**NCU05429 (1,4-alpha-glucan-branching enzyme) in Neurospora crassa**

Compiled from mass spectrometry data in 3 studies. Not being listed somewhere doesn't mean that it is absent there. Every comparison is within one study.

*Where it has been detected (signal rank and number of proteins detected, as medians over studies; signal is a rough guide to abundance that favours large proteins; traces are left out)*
* mycelium	#77 of 3600 (1 study)
* conidia	#210 of 3600 (1 study)
* cultured cells	#290 of 3200 (2 studies, 200 to 380)